# U1 small nuclear ribonucleoprotein 70 kDa (SNRNP70) in Sus scrofa [A0A287AJ85]

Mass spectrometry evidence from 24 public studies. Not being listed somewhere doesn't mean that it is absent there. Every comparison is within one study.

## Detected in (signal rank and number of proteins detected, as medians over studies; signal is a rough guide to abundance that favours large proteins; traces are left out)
oocytes: rank 240 of 1700 (1 study)
cecum: rank 400 of 3500 (1 study)
pancreatic ductal organoids: rank 800 of 8300 (1 study)
endometrium: rank 670 of 5100 (1 study)
ileum: rank 600 of 3300 (1 study)
granulosa cells: rank 640 of 3700 (2 studies, 290 to 990)
pituitary gland: rank 860 of 6400 (1 study)
peripheral blood mononuclear cells: rank 570 of 2800 (1 study)
pancreas: rank 980 of 6500 (2 studies, 860 to 1100)
jejunum: rank 720 of 3500 (1 study)
stomach pylorus: rank 720 of 3000 (1 study)
liver: rank 1000 of 5600 (1 study)
duodenum: rank 800 of 3500 (1 study)
distal colon: rank 780 of 3200 (1 study)
lung: rank 930 of 4600 (1 study)
proximal colon: rank 840 of 3500 (1 study)
airway leukocytes: rank 820 of 2400 (1 study)
IPEC-J2 cells (Sus scrofa with Salmonella enterica): rank 770 of 2100 (1 study)
lung: rank 1100 of 4200 (2 studies, 990 to 1300)
IPEC-J2 cells: rank 800 of 2000 (1 study)
stomach fundus: rank 910 of 2400 (1 study)
glomerulus: rank 700 of 1400 (1 study)
lung lower lobe: rank 1100 of 3200 (1 study)
lung upper lobe: rank 1100 of 2900 (1 study)
anterior pituitary cells: rank 1700 of 6400 (1 study)
heart left ventricle: rank 1300 of 3500 (1 study)
skeletal muscle: rank 1400 of 3000 (1 study)
kidney: rank 1600 of 3300 (1 study)
cerebral cortex: rank 1900 of 4600 (1 study)
breast: rank 1500 of 2200 (1 study)
longissimus dorsi muscle: rank 2400 of 5100 (1 study)
caudate nucleus: rank 2400 of 5100 (1 study)

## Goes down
longissimus dorsi muscle of large-body Lijiang pigs; 6 months vs 0 months old, large-body Lijiang pigs: 1.7× (n=3)
longissimus dorsi muscle of small-body Lijiang pigs; 6 months vs 0 months old, small-body Lijiang pigs: 1.6× (n=3)